Chlorocebus sabaeus SF3B6 (Splicing factor 3b subunit 6)

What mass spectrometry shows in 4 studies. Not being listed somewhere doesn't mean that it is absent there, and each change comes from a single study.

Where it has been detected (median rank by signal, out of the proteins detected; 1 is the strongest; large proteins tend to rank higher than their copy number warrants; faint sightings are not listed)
• COS-7 cells	no. 740 of 7900 (1 study)
• Vero E6 cells	no. 1100 of 5100 (2 studies, 210 to 2000)
• Vero E6 cells (Chlorocebus sabaeus with Severe acute respiratory syndrome coronavirus 2)	no. 1400 of 4400 (3 studies, 270 to 1600)